PFK1 (ATP-dependent 6-phosphofructokinase) in Candida albicans

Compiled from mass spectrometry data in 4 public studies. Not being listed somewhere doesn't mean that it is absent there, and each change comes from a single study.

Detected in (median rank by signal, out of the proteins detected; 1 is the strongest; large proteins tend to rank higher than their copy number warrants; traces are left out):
cultured cells | #180 of 3600 (3 studies, 42 to 570)
bone marrow-derived macrophages (Mus musculus with Candida albicans) | #890 of 9300 (1 study)

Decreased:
Spider medium vs YNB minimal medium, in Candida albicans SC5314 cells: 1.9x (n=4)